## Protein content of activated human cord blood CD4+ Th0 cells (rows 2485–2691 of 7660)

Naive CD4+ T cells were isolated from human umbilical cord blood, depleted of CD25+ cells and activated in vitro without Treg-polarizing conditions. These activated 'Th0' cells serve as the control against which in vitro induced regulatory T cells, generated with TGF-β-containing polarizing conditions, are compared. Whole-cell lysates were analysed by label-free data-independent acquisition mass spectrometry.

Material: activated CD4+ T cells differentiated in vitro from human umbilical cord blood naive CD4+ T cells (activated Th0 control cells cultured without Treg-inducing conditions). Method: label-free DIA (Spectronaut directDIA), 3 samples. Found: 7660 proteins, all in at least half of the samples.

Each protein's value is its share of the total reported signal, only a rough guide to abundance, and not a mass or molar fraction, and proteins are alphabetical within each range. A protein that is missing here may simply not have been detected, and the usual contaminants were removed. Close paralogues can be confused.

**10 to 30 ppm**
sn-1-specific diacylglycerol lipase ABHD11 (ABHD11) [Q8NFV4]
Acyl-coenzyme A thioesterase 9, mitochondrial (ACOT9) [Q9Y305]
Peroxisomal acyl-coenzyme A oxidase 3 (ACOX3) [O15254]
Low molecular weight phosphotyrosine protein phosphatase (ACP1) [P24666]
Proteasomal ubiquitin receptor ADRM1 (ADRM1) [Q16186]
Adenylosuccinate lyase (ADSL) [P30566]
Adenylosuccinate synthetase isozyme 2 (ADSS2) [P30520]
Guanidino acid hydrolase, mitochondrial (AGMAT) [Q9BSE5]
Protein argonaute-2 (AGO2) [Q9UKV8]
Neuroblast differentiation-associated protein AHNAK (AHNAK) [Q09666]
Fructose-bisphosphate aldolase C (ALDOC) [P09972]
Dolichyl pyrophosphate Man9GlcNAc2 alpha-1,3-glucosyltransferase (ALG6) [Q9Y672]
Anaphase-promoting complex subunit 4 (ANAPC4) [Q9UJX5]
Annexin A4 (ANXA4) [P09525]
ADP-ribosylation factor 4 (ARF4) [P18085]
Rho GTPase-activating protein 30 (ARHGAP30) [Q7Z6I6]
Rho GTPase-activating protein 9 (ARHGAP9) [Q9BRR9]
Set1/Ash2 histone methyltransferase complex subunit ASH2 (ASH2L) [Q9UBL3]
V-type proton ATPase subunit F (ATP6V1F) [Q16864]
Transcriptional regulator ATRX (ATRX) [P46100]
Ataxin-2-like protein (ATXN2L) [Q8WWM7]
Transcription regulator protein BACH2 (BACH2) [Q9BYV9]
Bcl2-associated agonist of cell death (BAD) [Q92934]
Large proline-rich protein BAG6 (BAG6) [P46379]
BRCA1-associated RING domain protein 1 (BARD1) [Q99728]
2-oxoisovalerate dehydrogenase subunit alpha, mitochondrial (BCKDHA) [P12694]
RecQ-like DNA helicase BLM (BLM) [P54132]
Bromodomain-containing protein 8 (BRD8) [Q9H0E9]
Peregrin (BRPF1) [P55201]
Butyrophilin subfamily 3 member A3 (BTN3A3) [O00478]
18S rRNA (guanine-N(7))-methyltransferase (BUD23) [O43709]
Phospholipid transfer protein C2CD2L (C2CD2L) [O14523]
Calcium-binding protein 39 (CAB39) [Q9Y376]
CASP8-associated protein 2 (CASP8AP2) [Q9UKL3]
Chromobox protein homolog 2 (CBX2) [Q14781]
Cyclin-T1 (CCNT1) [O60563]
Programmed cell death 1 ligand 1 (CD274) [Q9NZQ7]
Complement decay-accelerating factor (CD55) [P08174]
T-cell differentiation antigen CD6 (CD6) [P30203]
CD81 antigen (CD81) [P60033]
CD83 antigen (CD83) [Q01151]
Protein cholesin (CHLSN) [Q9BRJ6]
Charged multivesicular body protein 2a (CHMP2A) [O43633]
Cysteine and histidine-rich domain-containing protein 1 (CHORDC1) [Q9UHD1]
Calcium and integrin-binding protein 1 (CIB1) [Q99828]
Metal transporter CNNM3 (CNNM3) [Q8NE01]
Cysteine-rich protein 1 (CRIP1) [P50238]
Casein kinase I isoform delta (CSNK1D) [P48730]
CTP synthase 1 (CTPS1) [P17812]
Cathepsin B (CTSB) [P07858]
DCN1-like protein 5 (DCUN1D5) [Q9BTE7]
Sphingolipid delta(4)-desaturase DES1 (DEGS1) [O15121]
Diacylglycerol kinase epsilon (DGKE) [P52429]
ATP-dependent DNA/RNA helicase DHX36 (DHX36) [Q9H2U1]
Pre-mRNA-splicing factor ATP-dependent RNA helicase PRP16 (DHX38) [Q92620]
Protein diaphanous homolog 1 (DIAPH1) [O60610]
DnaJ homolog subfamily C member 3 (DNAJC3) [Q13217]
Dedicator of cytokinesis protein 10 (DOCK10) [Q96BY6]
Dihydropyrimidinase-related protein 2 (DPYSL2) [Q16555]
Cytoplasmic dynein 1 heavy chain 1 (DYNC1H1) [Q14204]
Nondiscriminating glutamyl-tRNA synthetase EARS2, mitochondrial (EARS2) [Q5JPH6]
Enhancer of mRNA-decapping protein 3 (EDC3) [Q96F86]
E3 SUMO-protein ligase EGR2 (EGR2) [P11161]
EH domain-containing protein 1 (EHD1) [Q9H4M9]
EH domain-containing protein 3 (EHD3) [Q9NZN3]
Eukaryotic translation initiation factor 4E (EIF4E) [P06730]
ER membrane protein complex subunit 10 (EMC10) [Q5UCC4]
Endoplasmic reticulum lectin 1 (ERLEC1) [Q96DZ1]
N-acetyltransferase ESCO2 (ESCO2) [Q56NI9]
S-formylglutathione hydrolase (ESD) [P10768]
Nuclease EXOG, mitochondrial (EXOG) [Q9Y2C4]
Protein FAM210A (FAM210A) [Q96ND0]
Fatty acyl-CoA reductase 2 (FAR2) [Q96K12]
Peptidyl-prolyl cis-trans isomerase FKBP3 (FKBP3) [Q00688]
Protein flightless-1 homolog (FLII) [Q13045]
Alpha-(1,6)-fucosyltransferase (FUT8) [Q9BYC5]
RNA-binding protein FXR1 (FXR1) [P51114]
Golgin subfamily A member 5 (GOLGA5) [Q8TBA6]
Golgi phosphoprotein 3 (GOLPH3) [Q9H4A6]
Beta-adrenergic receptor kinase 1 (GRK2) [P25098]
General transcription factor 3C polypeptide 1 (GTF3C1) [Q12789]
General transcription factor 3C polypeptide 3 (GTF3C3) [Q9Y5Q9]
Hepatoma-derived growth factor (HDGF) [P51858]
Protein HIRA (HIRA) [P54198]
Hypoxanthine-guanine phosphoribosyltransferase (HPRT1) [P00492]
Estradiol 17-beta-dehydrogenase 11 (HSD17B11) [Q8NBQ5]
Immunoglobulin superfamily member 8 (IGSF8) [Q969P0]
Importin-7 (IPO7) [O95373]
Interferon regulatory factor 2 (IRF2) [P14316]
Integrin alpha-4 (ITGA4) [P13612]
Transcription factor JunB (JUNB) [P17275]
Transcription factor JunD (JUND) [P17535]
Histone acetyltransferase KAT6A (KAT6A) [Q92794]
BTB/POZ domain-containing protein KCTD18 (KCTD18) [Q6PI47]
L-2-hydroxyglutarate dehydrogenase, mitochondrial (L2HGDH) [Q9H9P8]
Ragulator complex protein LAMTOR2 (LAMTOR2) [Q9Y2Q5]
Leucine-rich repeat-containing protein 47 (LRRC47) [Q8N1G4]
Alpha-mannosidase 2 (MAN2A1) [Q16706]
Lysosomal alpha-mannosidase (MAN2B1) [O00754]
Methionine aminopeptidase 1 (METAP1) [P53582]
Mitofusin-2 (MFN2) [O95140]
Molybdate-anion transporter (MFSD5) [Q6N075]
Calcium uptake protein 1, mitochondrial (MICU1) [Q9BPX6]
Multiple myeloma tumor-associated protein 2 (MMTAG2) [Q9BU76]
MORF4 family-associated protein 1 (MRFAP1) [Q9Y605]
Large ribosomal subunit protein mL54 (MRPL54) [Q6P161]
Small ribosomal subunit protein uS11m (MRPS11) [P82912]
Small ribosomal subunit protein bS21m (MRPS21) [P82921]
Mitochondrial fission regulator 1-like (MTFR1L) [Q9H019]
Major vault protein (MVP) [Q14764]
Interferon-induced GTP-binding protein Mx1 (MX1) [P20591]
Gamma-soluble NSF attachment protein (NAPG) [Q99747]
Asparaginyl-tRNA synthetase (NARS2) [Q96I59]
NBAS subunit of NRZ tethering complex (NBAS) [A2RRP1]
Neutral cholesterol ester hydrolase 1 (NCEH1) [Q6PIU2]
Nuclear factor NF-kappa-B p100 subunit (NFKB2) [Q00653]
NF-kappa-B-activating protein (NKAP) [Q8N5F7]
RNA-binding protein NOB1 (NOB1) [Q9ULX3]
Nuclear protein localization protein 4 homolog (NPLOC4) [Q8TAT6]
Cancer-related nucleoside-triphosphatase (NTPCR) [Q9BSD7]
Prolyl 3-hydroxylase 1 (P3H1) [Q32P28]
PAX3- and PAX7-binding protein 1 (PAXBP1) [Q9Y5B6]
Protein PAXX (PAXX) [Q9BUH6]
Programmed cell death 6-interacting protein (PDCD6IP) [Q8WUM4]
Protein disulfide-isomerase A5 (PDIA5) [Q14554]
Peroxisomal membrane protein PEX14 (PEX14) [O75381]
Phosphatidylinositol 5-phosphate 4-kinase type-2 alpha (PIP4K2A) [P48426]
Phosphatidylinositol 5-phosphate 4-kinase type-2 beta (PIP4K2B) [P78356]
Type 1 phosphatidylinositol 4,5-bisphosphate 4-phosphatase (PIP4P1) [Q86T03]
Phosphatidylinositol 4-phosphate 5-kinase type-1 alpha (PIP5K1A) [Q99755]
Multifunctional procollagen lysine hydroxylase and glycosyltransferase LH3 (PLOD3) [O60568]
Phospholipid scramblase 3 (PLSCR3) [Q9NRY6]
Purine nucleoside phosphorylase (PNP) [P00491]
Serine/threonine-protein phosphatase 2A 56 kDa regulatory subunit gamma isoform (PPP2R5C) [Q13362]
Phosphoserine aminotransferase (PSAT1) [Q9Y617]
26S proteasome non-ATPase regulatory subunit 6 (PSMD6) [Q15008]
26S proteasome non-ATPase regulatory subunit 7 (PSMD7) [P51665]
Phosphatidylglycerophosphatase and protein-tyrosine phosphatase 1 (PTPMT1) [Q8WUK0]
Receptor-type tyrosine-protein phosphatase alpha (PTPRA) [P18433]
Pumilio homolog 1 (PUM1) [Q14671]
Transcriptional regulator protein Pur-beta (PURB) [Q96QR8]
KH domain-containing RNA-binding protein QKI (QKI) [Q96PU8]
Ras-related protein Rab-33A (RAB33A) [Q14088]
Prenylated Rab acceptor protein 1 (RABAC1) [Q9UI14]
Rac GTPase-activating protein 1 (RACGAP1) [Q9H0H5]
RNA-binding protein 45 (RBM45) [Q8IUH3]
Reticulocalbin-1 (RCN1) [Q15293]
Required for meiotic nuclear division protein 1 homolog (RMND1) [Q9NWS8]
Mitochondrial mRNA pseudouridine synthase RPUSD3 (RPUSD3) [Q6P087]
Ras-related GTP-binding protein A (RRAGA) [Q7L523]
Ribonucleoside-diphosphate reductase subunit M2 (RRM2) [P31350]
Probable ribosome biogenesis protein RLP24 (RSL24D1) [Q9UHA3]
Protein SDA1 homolog (SDAD1) [Q9NVU7]
Protein transport protein Sec24B (SEC24B) [O95487]
Protein transport protein Sec24C (SEC24C) [P53992]
Sentrin-specific protease 7 (SENP7) [Q9BQF6]
Septin-1 (SEPTIN1) [Q8WYJ6]
Septin-7 (SEPTIN7) [Q16181]
Protein SET (SET) [Q01105]
Sphingosine-1-phosphate phosphatase 1 (SGPP1) [Q9BX95]
Serine hydroxymethyltransferase, cytosolic (SHMT1) [P34896]
Solute carrier family 12 member 7 (SLC12A7) [Q9Y666]
Mitochondrial outer membrane protein SLC25A46 (SLC25A46) [Q96AG3]
Metal cation symporter ZIP14 (SLC39A14) [Q15043]
Choline transporter-like protein 2 (SLC44A2) [Q8IWA5]
StAR-related lipid transfer protein 9 (STARD9) [Q9P2P6]
Signal transducer and activator of transcription 5A (STAT5A) [P42229]
Serine/threonine-protein kinase 26 (STK26) [Q9P289]
Striatin-interacting protein 1 (STRIP1) [Q5VSL9]
Syntaxin-16 (STX16) [O14662]
Tubulin-specific chaperone A (TBCA) [O75347]
Transcription elongation factor A protein 1 (TCEA1) [P23193]
Terminal nucleotidyltransferase 4B (TENT4B) [Q8NDF8]
Trans-Golgi network integral membrane protein 2 (TGOLN2) [O43493]
Mitochondrial import inner membrane translocase subunit Tim8 A (TIMM8A) [O60220]
Mitochondrial import inner membrane translocase subunit Tim8 B (TIMM8B) [Q9Y5J9]
Transmembrane emp24 domain-containing protein 3 (TMED3) [Q9Y3Q3]
Protein kish-A (TMEM167A) [Q8TBQ9]
Transmembrane protein 201 (TMEM201) [Q5SNT2]
Transmembrane protein 245 (TMEM245) [Q9H330]
Transmembrane protein 50A (TMEM50A) [O95807]
Tumor necrosis factor (TNF) [P01375]
Tonsoku-like protein (TONSL) [Q96HA7]
E3 ubiquitin-protein ligase TRIM21 (TRIM21) [P19474]
Thyroid receptor-interacting protein 11 (TRIP11) [Q15643]
Thiosulfate sulfurtransferase (TST) [Q16762]
Tetratricopeptide repeat protein 19, mitochondrial (TTC19) [Q6DKK2]
Transcription termination factor 1 (TTF1) [Q15361]
Tubulin gamma-1 chain (TUBG1) [P23258]
Ubiquitin-conjugating enzyme E2 J1 (UBE2J1) [Q9Y385]
Ubiquitin-conjugating enzyme E2 L3 (UBE2L3) [P68036]
Ubiquitin-like protein 5 (UBL5) [Q9BZL1]
Ubinuclein-1 (UBN1) [Q9NPG3]
Ubiquitin carboxyl-terminal hydrolase isozyme L5 (UCHL5) [Q9Y5K5]
Valine--tRNA ligase, mitochondrial (VARS2) [Q5ST30]
Vacuolar ATPase assembly protein VMA12 (VMA12) [Q8N511]
Vacuolar protein sorting-associated protein 29 (VPS29) [Q9UBQ0]
WD repeat and FYVE domain-containing protein 1 (WDFY1) [Q8IWB7]
Xaa-Pro aminopeptidase 1 (XPNPEP1) [Q9NQW7]
DNA repair protein XRCC1 (XRCC1) [P18887]
Zinc finger CCCH domain-containing protein 15 (ZC3H15) [Q8WU90]
Palmitoyltransferase ZDHHC20 (ZDHHC20) [Q5W0Z9]
Zinc finger X-chromosomal protein (ZFX) [P17010]
Zinc finger MYM-type protein 3 (ZMYM3) [Q14202]
Zinc finger protein 148 (ZNF148) [Q9UQR1]
Zinc finger protein 24 (ZNF24) [P17028]
Zinc finger protein 593 (ZNF593) [O00488]